== Methyl N-methylanthranilate ==

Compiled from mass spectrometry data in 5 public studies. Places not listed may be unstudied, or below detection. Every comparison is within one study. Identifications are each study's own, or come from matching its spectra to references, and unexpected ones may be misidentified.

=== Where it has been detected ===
- feces (Homo sapiens) | 2 studies
- blood plasma (Homo sapiens) | 2 studies
- vitreous humor (Homo sapiens) | 1 study

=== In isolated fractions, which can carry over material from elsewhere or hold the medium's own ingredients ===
- HT-29 cells, culture medium (Homo sapiens) | 1 study
- Caco-2 cells, culture medium (Homo sapiens) | 1 study

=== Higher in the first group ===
- exclusive enteral nutrition diet vs omnivore diet [stool of healthy adult volunteers]: 4.2x (n=10)

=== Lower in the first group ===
- vegan diet vs omnivore diet [stool of healthy adult volunteers]: 2x (n=8)